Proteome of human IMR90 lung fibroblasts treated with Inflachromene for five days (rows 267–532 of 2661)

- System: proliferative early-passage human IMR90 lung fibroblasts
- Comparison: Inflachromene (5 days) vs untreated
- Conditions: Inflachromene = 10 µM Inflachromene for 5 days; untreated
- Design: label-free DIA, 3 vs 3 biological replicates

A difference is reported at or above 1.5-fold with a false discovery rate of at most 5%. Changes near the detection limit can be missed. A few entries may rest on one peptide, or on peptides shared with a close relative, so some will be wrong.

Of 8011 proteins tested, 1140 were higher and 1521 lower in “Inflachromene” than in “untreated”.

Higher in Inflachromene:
- PLCB4 1-phosphatidylinositol 4,5-bisphosphate phosphodiesterase beta-4 [Q15147]: 2.9×, 3/3 agree, q=3e-05
- MRPL34 Large ribosomal subunit protein bL34m [Q9BQ48]: 2.9×, 3/3 agree, q=0.007
- C19orf12 Protein C19orf12 [Q9NSK7]: 2.9×, 3/3 agree, q=0.0003
- DPP4 Dipeptidyl peptidase 4 [P27487]: 2.9×, 3/3 agree, q=8e-05
- APOOL MICOS complex subunit MIC27 [Q6UXV4]: 2.9×, 3/3 agree, q=0.0001
- WDR26 WD repeat-containing protein 26 [Q9H7D7]: 2.8×, 3/3 agree, q=2e-06
- ZMAT3 Zinc finger matrin-type protein 3 [Q9HA38]: 2.8×, 3/3 agree, q=0.008
- G6PD Glucose-6-phosphate 1-dehydrogenase [P11413]: 2.8×, 3/3 agree, q=1e-06
- C6orf136 Uncharacterized protein C6orf136 [Q5SQH8]: 2.8×, 3/3 agree, q=0.007
- GLA Alpha-galactosidase A [P06280]: 2.8×, 3/3 agree, q=6e-06
- CLTB Clathrin light chain B [P09497]: 2.8×, 3/3 agree, q=0.0001
- PGRMC1 Membrane-associated progesterone receptor component 1 [O00264]: 2.8×, 3/3 agree, q=1e-05
- LYRM7 Complex III assembly factor LYRM7 [Q5U5X0]: 2.8×, 3/3 agree, q=8e-05
- BCL2L1 Bcl-2-like protein 1 [Q07817]: 2.8×, 3/3 agree, q=0.0002
- CMBL Carboxymethylenebutenolidase homolog [Q96DG6]: 2.8×, 3/3 agree, q=6e-06
- GGPS1 Geranylgeranyl pyrophosphate synthase [O95749]: 2.8×, 3/3 agree, q=0.0006
- IDS Iduronate 2-sulfatase [P22304]: 2.8×, 3/3 agree, q=0.0004
- NUDT14 Uridine diphosphate glucose pyrophosphatase NUDT14 [O95848]: 2.7×, 3/3 agree, q=0.0005
- HPCAL1 Hippocalcin-like protein 1 [P37235]: 2.7×, 3/3 agree, q=3e-05
- GSR Glutathione reductase, mitochondrial [P00390]: 2.7×, 3/3 agree, q=1e-06
- DTNA Dystrobrevin alpha [Q9Y4J8]: 2.7×, 3/3 agree, q=0.004
- HSCB Iron-sulfur cluster co-chaperone protein HscB [Q8IWL3]: 2.7×, 3/3 agree, q=8e-05
- FBXO22 F-box only protein 22 [Q8NEZ5]: 2.7×, 3/3 agree, q=5e-06
- ACYP2 Acylphosphatase-2 [P14621]: 2.7×, 3/3 agree, q=4e-05
- ERO1B ERO1-like protein beta [Q86YB8]: 2.7×, 3/3 agree, q=0.004
- RAB5IF GEL complex subunit OPTI [Q9BUV8]: 2.6×, 3/3 agree, q=3e-05
- SLC7A11 Cystine/glutamate transporter [Q9UPY5]: 2.6×, 3/3 agree, q=0.0001
- MPC1 Mitochondrial pyruvate carrier 1 [Q9Y5U8]: 2.6×, 3/3 agree, q=0.03
- FGF2 Fibroblast growth factor 2 [P09038]: 2.6×, 3/3 agree, q=1e-05
- C4orf3: 2.6×, 3/3 agree, q=0.0001
- SH3BGRL3 SH3 domain-binding glutamic acid-rich-like protein 3 [Q9H299]: 2.6×, 3/3 agree, q=1e-05
- SMDT1 Essential MCU regulator, mitochondrial [Q9H4I9]: 2.6×, 3/3 agree, q=0.001
- CEBPZOS Protein CEBPZOS [A8MTT3]: 2.6×, 3/3 agree, q=0.002
- TP53I3 Quinone oxidoreductase PIG3 [Q53FA7]: 2.6×, 3/3 agree, q=6e-05
- HMOX1 Heme oxygenase 1 [P09601]: 2.6×, 3/3 agree, q=0.0001
- TMEM179B Transmembrane protein 179B [Q7Z7N9]: 2.6×, 3/3 agree, q=0.0006
- C8orf82 UPF0598 protein C8orf82 [Q6P1X6]: 2.6×, 3/3 agree, q=8e-05
- MKKS Molecular chaperone MKKS [Q9NPJ1]: 2.6×, 3/3 agree, q=2e-05
- VAMP2 Vesicle-associated membrane protein 2 [P63027]: 2.5×, 3/3 agree, q=0.01
- CYB5R1 NADH-cytochrome b5 reductase 1 [Q9UHQ9]: 2.5×, 3/3 agree, q=2e-05
- PRDX6 Peroxiredoxin-6 [P30041]: 2.5×, 3/3 agree, q=2e-06
- UCHL3 Ubiquitin carboxyl-terminal hydrolase isozyme L3 [P15374]: 2.5×, 3/3 agree, q=2e-06
- F3 Tissue factor [P13726]: 2.5×, 3/3 agree, q=7e-05
- APRT Adenine phosphoribosyltransferase [P07741]: 2.5×, 3/3 agree, q=6e-06
- ME1 NADP-dependent malic enzyme [P48163]: 2.5×, 3/3 agree, q=5e-06
- DHRS7 Dehydrogenase/reductase SDR family member 7 [Q9Y394]: 2.5×, 3/3 agree, q=2e-05
- TAGLN3 Transgelin-3 [Q9UI15]: 2.5×, 3/3 agree, q=2e-05
- AGA N(4)-(beta-N-acetylglucosaminyl)-L-asparaginase [P20933]: 2.5×, 3/3 agree, q=6e-05
- TMEM243 Transmembrane protein 243 [Q9BU79]: 2.5×, 2/2 agree, q=0.04
- CEBPD CCAAT/enhancer-binding protein delta [P49716]: 2.5×, 3/3 agree, q=0.002
- STARD3NL STARD3 N-terminal-like protein [O95772]: 2.5×, 3/3 agree, q=4e-05
- LAMTOR1 Ragulator complex protein LAMTOR1 [Q6IAA8]: 2.5×, 3/3 agree, q=2e-05
- STOM Stomatin [P27105]: 2.5×, 3/3 agree, q=1e-05
- GAMT Guanidinoacetate N-methyltransferase [Q14353]: 2.5×, 3/3 agree, q=3e-05
- STXBP6 Syntaxin-binding protein 6 [Q8NFX7]: 2.5×, 3/3 agree, q=0.0001
- RPE Ribulose-phosphate 3-epimerase [Q96AT9]: 2.5×, 3/3 agree, q=0.0001
- HINT1 Adenosine 5'-monophosphoramidase HINT1 [P49773]: 2.5×, 3/3 agree, q=1e-05
- DEGS1 Sphingolipid delta(4)-desaturase DES1 [O15121]: 2.5×, 3/3 agree, q=2e-05
- GCLM Glutamate--cysteine ligase regulatory subunit [P48507]: 2.4×, 3/3 agree, q=8e-05
- PTRH2 Peptidyl-tRNA hydrolase 2, mitochondrial [Q9Y3E5]: 2.4×, 3/3 agree, q=5e-05
- NID2 Nidogen-2 [Q14112]: 2.4×, 3/3 agree, q=7e-05
- BNIP3L BCL2/adenovirus E1B 19 kDa protein-interacting protein 3-like [O60238]: 2.4×, 3/3 agree, q=0.0002
- GSTM2 Glutathione S-transferase Mu 2 [P28161]: 2.4×, 3/3 agree, q=4e-06
- EEF1E1 Eukaryotic translation elongation factor 1 epsilon-1 [O43324]: 2.4×, 3/3 agree, q=0.0003
- LYPLA2 Acyl-protein thioesterase 2 [O95372]: 2.4×, 3/3 agree, q=1e-05
- DDT D-dopachrome decarboxylase [P30046]: 2.4×, 3/3 agree, q=5e-05
- PDCD6 Programmed cell death protein 6 [O75340]: 2.4×, 3/3 agree, q=1e-05
- CYB5D2 Neuferricin [Q8WUJ1]: 2.4×, 3/3 agree, q=0.006
- NME3 Nucleoside diphosphate kinase 3 [Q13232]: 2.4×, 3/3 agree, q=6e-06
- TIMM17B Mitochondrial import inner membrane translocase subunit Tim17-B [O60830]: 2.4×, 3/3 agree, q=8e-05
- FAH Fumarylacetoacetase [P16930]: 2.4×, 3/3 agree, q=6e-06
- UQCC2 Ubiquinol-cytochrome c reductase complex assembly factor 2 [Q9BRT2]: 2.4×, 3/3 agree, q=0.0007
- FAM98C Protein FAM98C [Q17RN3]: 2.4×, 3/3 agree, q=0.0002
- PDF Peptide deformylase, mitochondrial [Q9HBH1]: 2.4×, 3/3 agree, q=0.0001
- PORCN Protein-serine O-palmitoleoyltransferase porcupine [Q9H237]: 2.4×, 3/3 agree, q=0.0007
- LPIN1 Phosphatidate phosphatase LPIN1 [Q14693]: 2.4×, 3/3 agree, q=6e-05
- SELENOF Selenoprotein F [O60613]: 2.4×, 3/3 agree, q=0.0001
- HDDC2 5'-deoxynucleotidase HDDC2 [Q7Z4H3]: 2.4×, 3/3 agree, q=8e-05
- UQCRB Cytochrome b-c1 complex subunit 7 [P14927]: 2.4×, 3/3 agree, q=0.0003
- UBE2H Ubiquitin-conjugating enzyme E2 H [P62256]: 2.4×, 3/3 agree, q=9e-05
- TXN2 Thioredoxin, mitochondrial [Q99757]: 2.4×, 3/3 agree, q=0.001

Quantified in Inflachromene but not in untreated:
- SLC25A21 Mitochondrial 2-oxodicarboxylate carrier [Q9BQT8]: 3/3 replicates
- CCNE1 G1/S-specific cyclin-E1 [P24864]: 3/3 replicates
- DNAJB9 DnaJ homolog subfamily B member 9 [Q9UBS3]: 3/3 replicates
- MLXIP MLX-interacting protein [Q9HAP2]: 3/3 replicates
- SLC45A1 Proton-associated sugar transporter A [Q9Y2W3]: 3/3 replicates
- ABTB2 Ankyrin repeat and BTB/POZ domain-containing protein 2 [Q8N961]: 3/3 replicates
- KLHL29 Kelch-like protein 29 [Q96CT2]: 3/3 replicates
- ADSS1 Adenylosuccinate synthetase isozyme 1 [Q8N142]: 3/3 replicates
- FAM199X Protein FAM199X [Q6PEV8]: 3/3 replicates
- ELFN1 Protein ELFN1 [P0C7U0]: 3/3 replicates
- TMEM134 Transmembrane protein 134 [Q9H6X4]: 3/3 replicates
- TAPBPL Tapasin-related protein [Q9BX59]: 3/3 replicates
- METAP1D Methionine aminopeptidase 1D, mitochondrial [Q6UB28]: 3/3 replicates
- AKR1C4 Aldo-keto reductase family 1 member C4 [P17516]: 3/3 replicates
- IQSEC2 IQ motif and SEC7 domain-containing protein 2 [Q5JU85]: 3/3 replicates
- WWOX WW domain-containing oxidoreductase [Q9NZC7]: 3/3 replicates
- PID1 PTB-containing, cubilin and LRP1-interacting protein [Q7Z2X4]: 3/3 replicates
- TSC22D3 TSC22 domain family protein 3 [Q99576]: 3/3 replicates
- MPP2 MAGUK p55 subfamily member 2 [Q14168]: 3/3 replicates
- PPP1R3F Protein phosphatase 1 regulatory subunit 3F [Q6ZSY5]: 3/3 replicates
- CTSO Cathepsin O [P43234]: 3/3 replicates
- DENND6B Protein DENND6B [Q8NEG7]: 3/3 replicates

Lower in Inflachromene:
- POLA2 DNA polymerase alpha subunit B [Q14181]: 5.7×, 2/2 agree, q=8e-06
- PPARD Peroxisome proliferator-activated receptor delta [Q03181]: 5.6×, 3/3 agree, q=6e-05
- GJC1 Gap junction gamma-1 protein [P36383]: 5.6×, 3/3 agree, q=1e-05
- RFC3 Replication factor C subunit 3 [P40938]: 5.6×, 3/3 agree, q=1e-06
- C4A Complement C4-A [P0C0L4]: 5.5×, 3/3 agree, q=5e-05
- ALDOB Fructose-bisphosphate aldolase B [P05062]: 5.5×, 3/3 agree, q=0.0003
- CPB2 Carboxypeptidase B2 [Q96IY4]: 5.4×, 3/3 agree, q=0.0005
- DUT Deoxyuridine 5'-triphosphate nucleotidohydrolase, mitochondrial [P33316]: 5.4×, 3/3 agree, q=4e-06
- RFC4 Replication factor C subunit 4 [P35249]: 5.3×, 3/3 agree, q=1e-06
- PPAT Amidophosphoribosyltransferase [Q06203]: 5.1×, 3/3 agree, q=1e-05
- DNMT1 DNA (cytosine-5)-methyltransferase 1 [P26358]: 5.1×, 3/3 agree, q=6e-06
- VRK1 Serine/threonine-protein kinase VRK1 [Q99986]: 5.1×, 3/3 agree, q=5e-06
- ICAM1 Intercellular adhesion molecule 1 [P05362]: 5×, 3/3 agree, q=4e-06
- RNASEH2A Ribonuclease H2 subunit A [O75792]: 5×, 3/3 agree, q=4e-06
- TOE1 Target of EGR1 protein 1 [Q96GM8]: 5×, 3/3 agree, q=9e-06
- VCAM1 Vascular cell adhesion protein 1 [P19320]: 5×, 2/2 agree, q=0.006
- RFC1 Replication factor C subunit 1 [P35251]: 4.9×, 3/3 agree, q=5e-06
- CLEC3B Tetranectin [P05452]: 4.9×, 2/2 agree, q=0.0001
- ENPP2 Autotaxin [Q13822]: 4.8×, 3/3 agree, q=8e-05
- FLT4 Vascular endothelial growth factor receptor 3 [P35916]: 4.8×, 2/2 agree, q=0.001
- PLVAP Plasmalemma vesicle-associated protein [Q9BX97]: 4.8×, 2/2 agree, q=0.005
- SLC7A2 Cationic amino acid transporter 2 [P52569]: 4.8×, 3/3 agree, q=4e-06
- PRDM8 PR domain zinc finger protein 8 [Q9NQV8]: 4.7×, 3/3 agree, q=4e-05
- NSD2 Histone-lysine N-methyltransferase NSD2 [O96028]: 4.7×, 3/3 agree, q=0.0007
- TRIP13 Pachytene checkpoint protein 2 homolog [Q15645]: 4.7×, 3/3 agree, q=4e-07
- LCP1 Plastin-2 [P13796]: 4.6×, 2/2 agree, q=0.002
- RFC2 Replication factor C subunit 2 [P35250]: 4.6×, 3/3 agree, q=4e-06
- F10 Coagulation factor X [P00742]: 4.6×, 3/3 agree, q=9e-05
- BTBD8 BTB/POZ domain-containing protein 8 [Q5XKL5]: 4.6×, 3/3 agree, q=0.006
- COL10A1 Collagen alpha-1(X) chain [Q03692]: 4.6×, 3/3 agree, q=0.0002
- MSH2 DNA mismatch repair protein Msh2 [P43246]: 4.5×, 3/3 agree, q=1e-06
- RFC5 Replication factor C subunit 5 [P40937]: 4.5×, 3/3 agree, q=4e-06
- RPL22L1 Ribosomal protein eL22-like [Q6P5R6]: 4.5×, 3/3 agree, q=7e-05
- NDFIP1 NEDD4 family-interacting protein 1 [Q9BT67]: 4.5×, 3/3 agree, q=3e-05
- NCCRP1 F-box only protein 50 [Q6ZVX7]: 4.5×, 3/3 agree, q=0.01
- SLC1A4 Neutral amino acid transporter A [P43007]: 4.4×, 3/3 agree, q=2e-05
- HAUS5 HAUS augmin-like complex subunit 5 [O94927]: 4.4×, 3/3 agree, q=2e-05
- STMN2 Stathmin-2 [Q93045]: 4.3×, 3/3 agree, q=2e-05
- OAS3 2'-5'-oligoadenylate synthase 3 [Q9Y6K5]: 4.3×, 3/3 agree, q=2e-05
- AS3MT Arsenite methyltransferase [Q9HBK9]: 4.3×, 3/3 agree, q=4e-06
- CDK2 Cyclin-dependent kinase 2 [P24941]: 4.2×, 3/3 agree, q=2e-06
- EEF2K Eukaryotic elongation factor 2 kinase [O00418]: 4.2×, 3/3 agree, q=5e-06
- SMC1B Structural maintenance of chromosomes protein 1B [Q8NDV3]: 4.1×, 2/2 agree, q=0.0005
- DSCC1 Sister chromatid cohesion protein DCC1 [Q9BVC3]: 4.1×, 2/2 agree, q=0.0005
- POLD2 DNA polymerase delta subunit 2 [P49005]: 4.1×, 3/3 agree, q=2e-05
- LIN9 Protein lin-9 homolog [Q5TKA1]: 4.1×, 3/3 agree, q=3e-05
- DNAJC9 DnaJ homolog subfamily C member 9 [Q8WXX5]: 4.1×, 3/3 agree, q=1e-06
- POSTN Periostin [Q15063]: 4.1×, 3/3 agree, q=5e-05
- OGN Mimecan [P20774]: 4.1×, 3/3 agree, q=9e-05
- GPRIN1 G protein-regulated inducer of neurite outgrowth 1 [Q7Z2K8]: 4.1×, 2/2 agree, q=0.0002
- ZNF185 Zinc finger protein 185 [O15231]: 4.1×, 3/3 agree, q=3e-05
- GSTCD Glutathione S-transferase C-terminal domain-containing protein [Q8NEC7]: 4×, 3/3 agree, q=5e-06
- CHSY3 Chondroitin sulfate synthase 3 [Q70JA7]: 4×, 2/2 agree, q=0.0008
- TMPO: 4×, 3/3 agree, q=1e-05
- STMN1 Stathmin [P16949]: 3.9×, 3/3 agree, q=6e-05
- SLC19A1 Reduced folate transporter [P41440]: 3.9×, 3/3 agree, q=1e-05
- BACE1 Beta-secretase 1 [P56817]: 3.9×, 3/3 agree, q=0.0002
- SS18 Protein SSXT [Q15532]: 3.9×, 2/2 agree, q=0.0004
- PSIP1 PC4 and SFRS1-interacting protein [O75475]: 3.9×, 3/3 agree, q=1e-05
- HAUS6 HAUS augmin-like complex subunit 6 [Q7Z4H7]: 3.9×, 3/3 agree, q=8e-06
- ZWILCH Protein zwilch homolog [Q9H900]: 3.9×, 3/3 agree, q=3e-05
- HOXA5 Homeobox protein Hox-A5 [P20719]: 3.9×, 3/3 agree, q=0.0004
- KNTC1 Kinetochore-associated protein 1 [P50748]: 3.9×, 3/3 agree, q=9e-06
- RB1 Retinoblastoma-associated protein [P06400]: 3.8×, 3/3 agree, q=1e-05
- H1-3 Histone H1.3 [P16402]: 3.8×, 3/3 agree, q=2e-05
- HAUS4 HAUS augmin-like complex subunit 4 [Q9H6D7]: 3.8×, 3/3 agree, q=9e-06
- HAUS8 HAUS augmin-like complex subunit 8 [Q9BT25]: 3.8×, 2/2 agree, q=0.0009
- HAUS3 HAUS augmin-like complex subunit 3 [Q68CZ6]: 3.7×, 3/3 agree, q=0.0001
- OBSL1 Obscurin-like protein 1 [O75147]: 3.7×, 3/3 agree, q=5e-05
- HAT1 Histone acetyltransferase type B catalytic subunit [O14929]: 3.7×, 3/3 agree, q=7e-06
- KMT2B Histone-lysine N-methyltransferase 2B [Q9UMN6]: 3.7×, 3/3 agree, q=0.0001
- SCARA3 Scavenger receptor class A member 3 [Q6AZY7]: 3.7×, 2/2 agree, q=5e-05
- LAPTM4A Lysosomal-associated transmembrane protein 4A [Q15012]: 3.6×, 3/3 agree, q=3e-05
- PPP1R13L RelA-associated inhibitor [Q8WUF5]: 3.6×, 3/3 agree, q=1e-05
- AXL Tyrosine-protein kinase receptor UFO [P30530]: 3.6×, 3/3 agree, q=1e-05
- UBR7 Putative E3 ubiquitin-protein ligase UBR7 [Q8N806]: 3.6×, 3/3 agree, q=5e-06
- TMEM45A Transmembrane protein 45A [Q9NWC5]: 3.6×, 3/3 agree, q=0.004
- SDC1 Syndecan-1 [P18827]: 3.6×, 3/3 agree, q=2e-05
- RIF1 Telomere-associated protein RIF1 [Q5UIP0]: 3.5×, 3/3 agree, q=5e-05
- CTDSPL2 CTD small phosphatase-like protein 2 [Q05D32]: 3.5×, 3/3 agree, q=5e-05
- TCF3 Transcription factor E2-alpha [P15923]: 3.5×, 3/3 agree, q=0.0004
- SPDL1 Protein Spindly [Q96EA4]: 3.5×, 3/3 agree, q=9e-06

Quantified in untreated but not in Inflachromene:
- RFWD3 E3 ubiquitin-protein ligase RFWD3 [Q6PCD5]: 3/3 replicates
- TYK2 Non-receptor tyrosine-protein kinase TYK2 [P29597]: 3/3 replicates
- TTK Dual specificity protein kinase TTK [P33981]: 3/3 replicates
- ACAN Aggrecan core protein [P16112]: 3/3 replicates
- GINS3 DNA replication complex GINS protein PSF3 [Q9BRX5]: 3/3 replicates
- TACC3 Transforming acidic coiled-coil-containing protein 3 [Q9Y6A5]: 3/3 replicates
- FAM83D Protein FAM83D [Q9H4H8]: 3/3 replicates
- ASF1B Histone chaperone ASF1B [Q9NVP2]: 3/3 replicates
- CKS2 Cyclin-dependent kinases regulatory subunit 2 [P33552]: 3/3 replicates
- KNSTRN Small kinetochore-associated protein [Q9Y448]: 3/3 replicates
- IGFALS Insulin-like growth factor-binding protein complex acid labile subunit [P35858]: 3/3 replicates
- PKMYT1 Membrane-associated tyrosine- and threonine-specific cdc2-inhibitory kinase [Q99640]: 3/3 replicates
- SLC7A14 Solute carrier family 7 member 14 [Q8TBB6]: 3/3 replicates
- IRF6 Interferon regulatory factor 6 [O14896]: 3/3 replicates
- MYBL1 Myb-related protein A [P10243]: 3/3 replicates
- TIMELESS Protein timeless homolog [Q9UNS1]: 3/3 replicates
- CENPU Centromere protein U [Q71F23]: 3/3 replicates
- RTTN Rotatin [Q86VV8]: 3/3 replicates
- MUS81 Structure-specific endonuclease subunit MUS81 [Q96NY9]: 3/3 replicates
- HJURP Holliday junction recognition protein [Q8NCD3]: 3/3 replicates
- CENPE Centromere-associated protein E [Q02224]: 3/3 replicates
- ASXL2 Putative Polycomb group protein ASXL2 [Q76L83]: 3/3 replicates
- KNL1 Outer kinetochore KNL1 complex subunit KNL1 [Q8NG31]: 3/3 replicates
- MELK Maternal embryonic leucine zipper kinase [Q14680]: 3/3 replicates
- ZNF22 Zinc finger protein 22 [P17026]: 3/3 replicates
- BRIP1 Fanconi anemia group J protein [Q9BX63]: 3/3 replicates
- RAD51 DNA repair protein RAD51 homolog 1 [Q06609]: 3/3 replicates
- WDR62 WD repeat-containing protein 62 [O43379]: 3/3 replicates
- PSMC3IP Homologous-pairing protein 2 homolog [Q9P2W1]: 3/3 replicates
- NSL1 Kinetochore-associated protein NSL1 homolog [Q96IY1]: 3/3 replicates
- CENPK Centromere protein K [Q9BS16]: 3/3 replicates
- PARP2 Poly [ADP-ribose] polymerase 2 [Q9UGN5]: 3/3 replicates
- KLF10 Krueppel-like factor 10 [Q13118]: 3/3 replicates
- KIF14 Kinesin-like protein KIF14 [Q15058]: 3/3 replicates
- FAM111B Serine protease FAM111B [Q6SJ93]: 3/3 replicates
- CDC25C M-phase inducer phosphatase 3 [P30307]: 3/3 replicates
- KCTD20 BTB/POZ domain-containing protein KCTD20 [Q7Z5Y7]: 3/3 replicates
- PCLAF PCNA-associated factor [Q15004]: 3/3 replicates
- TONSL Tonsoku-like protein [Q96HA7]: 3/3 replicates
- CEP135 Centrosomal protein of 135 kDa [Q66GS9]: 3/3 replicates
- CLSPN Claspin [Q9HAW4]: 3/3 replicates
- SUV39H1 Histone-lysine N-methyltransferase SUV39H1 [O43463]: 3/3 replicates
- HMMR Hyaluronan mediated motility receptor [O75330]: 3/3 replicates
- CDC25B M-phase inducer phosphatase 2 [P30305]: 3/3 replicates
- ZWINT Outer kinetochore KNL1 complex subunit ZWINT [O95229]: 3/3 replicates
- SKA1 SKA complex subunit 1 [Q96BD8]: 3/3 replicates
- STK35 Serine/threonine-protein kinase 35 [Q8TDR2]: 3/3 replicates
- HABP2 Factor VII-activating protease [Q14520]: 3/3 replicates
- ICE1 Little elongation complex subunit 1 [Q9Y2F5]: 3/3 replicates
- CENPI Centromere protein I [Q92674]: 3/3 replicates
- FGF5 Fibroblast growth factor 5 [P12034]: 3/3 replicates
- ACVR1B Activin receptor type-1B [P36896]: 3/3 replicates
- NUSAP1 Nucleolar and spindle-associated protein 1 [Q9BXS6]: 3/3 replicates
- EPPK1 Epiplakin [P58107]: 3/3 replicates
- WEE1 Wee1-like protein kinase [P30291]: 3/3 replicates
- POLE2 DNA polymerase epsilon subunit 2 [P56282]: 3/3 replicates
- TOPBP1 DNA topoisomerase 2-binding protein 1 [Q92547]: 3/3 replicates
- CRY1 Cryptochrome-1 [Q16526]: 3/3 replicates
- ZNF460 Zinc finger protein 460 [Q14592]: 3/3 replicates
- USP1 Ubiquitin carboxyl-terminal hydrolase 1 [O94782]: 3/3 replicates
- CDCA2 Cell division cycle-associated protein 2 [Q69YH5]: 3/3 replicates
- POC1A POC1 centriolar protein homolog A [Q8NBT0]: 3/3 replicates
- TRAF5 TNF receptor-associated factor 5 [O00463]: 3/3 replicates
- CENPL Centromere protein L [Q8N0S6]: 3/3 replicates
- ALMS1 Centrosome-associated protein ALMS1 [Q8TCU4]: 3/3 replicates
- EME1 Structure-specific endonuclease subunit EME1 [Q96AY2]: 3/3 replicates
- BMP10 Bone morphogenetic protein 10 [O95393]: 3/3 replicates
- CCDC61 Centrosomal protein CCDC61 [Q9Y6R9]: 3/3 replicates
- DSN1 Kinetochore-associated protein DSN1 homolog [Q9H410]: 3/3 replicates
- CENPO Centromere protein O [Q9BU64]: 3/3 replicates
- GEN1 Flap endonuclease GEN homolog 1 [Q17RS7]: 3/3 replicates
- IBTK Inhibitor of Bruton tyrosine kinase [Q9P2D0]: 3/3 replicates
- XRCC3 DNA repair protein XRCC3 [O43542]: 3/3 replicates
- KIF18A Kinesin-like protein KIF18A [Q8NI77]: 3/3 replicates
- PHF19 PHD finger protein 19 [Q5T6S3]: 3/3 replicates
- HPD 4-hydroxyphenylpyruvate dioxygenase [P32754]: 3/3 replicates
- ESPL1 Separin [Q14674]: 3/3 replicates
- SLX4 Structure-specific endonuclease subunit SLX4 [Q8IY92]: 3/3 replicates
- STIL SCL-interrupting locus protein [Q15468]: 3/3 replicates
- CKAP2L Cytoskeleton-associated protein 2-like [Q8IYA6]: 3/3 replicates
- SLBP Histone RNA hairpin-binding protein [Q14493]: 3/3 replicates